Drosophila melanogaster krz (Kurtz arrestin)

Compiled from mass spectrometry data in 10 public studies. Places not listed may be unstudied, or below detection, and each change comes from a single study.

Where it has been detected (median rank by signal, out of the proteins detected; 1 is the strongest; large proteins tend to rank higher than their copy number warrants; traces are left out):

- S2R+ cells — #1300 of 4200 (1 study)
- head — #1900 of 5300 (3 studies, 1600 to 2100)
- embryo — #1100 of 1600 (1 study)
- larva — #3000 of 5100 (2 studies, 2900 to 3200)
- testis — #3400 of 5700 (1 study)
- prepupa — #3800 of 6900 (1 study)

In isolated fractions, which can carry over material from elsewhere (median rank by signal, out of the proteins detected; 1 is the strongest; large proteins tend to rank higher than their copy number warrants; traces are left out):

- L2-4 cells, soluble nuclear extract — #980 of 3800 (1 study)

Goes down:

- heterozygous atg2 mutation vs mtDNA mutator alone [whole third instar Drosophila melanogaster larvae]: 2-fold (n=4)

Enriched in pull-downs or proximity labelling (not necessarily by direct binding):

- Hrp48-GFP pull-down vs GFP alone [anti-GFP pull-downs from ovaries of transgenic Drosophila melanogaster flies]: 3.4-fold (n=3)